Title: Bos taurus COP9 signalosome complex subunit 3 (COPS3)

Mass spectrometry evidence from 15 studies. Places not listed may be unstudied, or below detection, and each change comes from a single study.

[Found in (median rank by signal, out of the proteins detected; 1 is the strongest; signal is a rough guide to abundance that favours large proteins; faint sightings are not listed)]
• arcuate nucleus; #630 of 4300 (1 study)
• 8-12 cell embryo; #460 of 1600 (1 study)
• 4-6 cell embryo; #470 of 1600 (1 study)
• submandibular gland; #790 of 3100 (1 study)
• granulosa cells; #980 of 4100 (1 study)
• blastocyst; #740 of 2000 (1 study)
• MDBK cells; #940 of 3100 (1 study)
• kidney; #1200 of 5200 (1 study)
• MDBK cells (Bos taurus with Caprine alphaherpesvirus 1); #970 of 3100 (1 study)
• rumen epithelium; #960 of 3000 (1 study)
• skeletal muscle; #540 of 940 (1 study)
• embryo; #760 of 1700 (1 study)
• anterior pituitary; #1200 of 3800 (1 study)
• testis; #1400 of 4400 (1 study)
• soft palate epithelial cells (Bos taurus with Foot-and-mouth disease virus); #1200 of 2400 (1 study)
• corpus luteum; #1000 of 1700 (1 study)
• peripheral blood lymphocytes; #1300 of 1900 (1 study)
• myoblasts; #3300 of 4800 (1 study)